C4B63_40g97 – Eukaryotic translation initiation factor 4 gamma 4, Trypanosoma cruzi [A0A2V2V8X3]

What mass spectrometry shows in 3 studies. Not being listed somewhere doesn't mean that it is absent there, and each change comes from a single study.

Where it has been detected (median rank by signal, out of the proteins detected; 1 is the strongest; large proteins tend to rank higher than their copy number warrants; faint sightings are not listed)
* cultured cells; no. 500 of 3200 (1 study)
* cultured cells (Trypanosoma cruzi with Rattus norvegicus); no. 620 of 3100 (1 study)

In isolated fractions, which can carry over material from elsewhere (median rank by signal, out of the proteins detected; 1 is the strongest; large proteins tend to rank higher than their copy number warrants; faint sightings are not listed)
* cultured cells, soluble fraction; no. 240 of 2000 (1 study)

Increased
* Trypanosoma cruzi Sylvio X10 cell culture-derived trypomastigotes from infected H9-C2 cardiomyocyte cultures vs Trypanosoma cruzi Sylvio X10 epimastigotes from axenic culture; cell-derived trypomastigotes vs epimastigotes: 1.4-fold (n=4)

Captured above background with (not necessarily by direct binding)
* tag pull-downs from Trypanosoma cruzi Dm28c epimastigotes expressing GFP-tagged proteins; eIF4E3-GFP pull-down vs GFP alone, nutritional stress: 71-fold (n=3)